Title: Nucleus accumbens metabolites in male C57BL/6J mice on high-fat diet versus chow

Male C57BL/6J mice were fed standard chow or a 60%-fat diet for six weeks, starting at six weeks of age. Nucleus accumbens extracts were then profiled by targeted HILIC LC-MS. The study links diet-induced obesity to altered brain insulin signalling and to anxiety- and depression-like behaviour.

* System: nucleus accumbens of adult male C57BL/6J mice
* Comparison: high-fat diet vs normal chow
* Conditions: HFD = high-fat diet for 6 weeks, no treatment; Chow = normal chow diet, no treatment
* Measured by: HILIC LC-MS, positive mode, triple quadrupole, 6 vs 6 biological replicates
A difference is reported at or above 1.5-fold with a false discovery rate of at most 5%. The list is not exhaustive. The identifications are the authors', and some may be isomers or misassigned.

Of 110 compounds compared, 2 were higher and 1 lower in “HFD” than in “Chow”.

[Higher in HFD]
* CAR 10:2 — 14-fold, 6/6 agree
* CAR 5:0;DC — 1.9-fold, 6/6 agree

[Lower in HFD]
* Hydroxyproline — 1.7-fold, 6/6 agree

Two acylcarnitines rise: decadienoylcarnitine (CAR 10:2) and a C5 dicarboxylic acylcarnitine. This points to altered fatty acid handling on the fat-rich diet. CAR 10:2 is a very faint signal in chow-fed tissue, so its large fold change starts from a low baseline.